**ZNF45 – Zinc finger protein 45, Homo sapiens**

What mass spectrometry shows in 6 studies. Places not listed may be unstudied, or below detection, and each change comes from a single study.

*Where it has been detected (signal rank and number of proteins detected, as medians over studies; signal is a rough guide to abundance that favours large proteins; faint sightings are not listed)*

* Flp-In T-REx 293 cells | no. 5300 of 8300 (1 study)
* HCT116 cells | no. 6700 of 11000 (1 study)
* HEK293 cells | no. 6500 of 9800 (2 studies, 5900 to 7200)

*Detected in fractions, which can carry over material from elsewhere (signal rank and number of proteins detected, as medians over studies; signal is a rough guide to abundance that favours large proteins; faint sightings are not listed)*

* HEK293T cells, microsomes | no. 430 of 5600 (1 study)

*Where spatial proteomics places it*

* nucleus | NCI-H1975 cells, NCI-H2009 cells, NCI-H727 cells

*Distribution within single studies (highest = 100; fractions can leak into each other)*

* Kasumi-10 cells 100, ALL-PO cells 74, MOLT-3 cells 74, CCRF-HSB-2 cells 73, down to A3 cells 34
* fractions of HEK293T cells: microsomes 100, SEC61b-positive ER membrane vesicles 45, whole 41

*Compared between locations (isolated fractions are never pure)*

* microsomes vs cell lysate — human HEK293T cells expressing cleavable epitope-tagged SEC61b — 2.4-fold higher (n=3)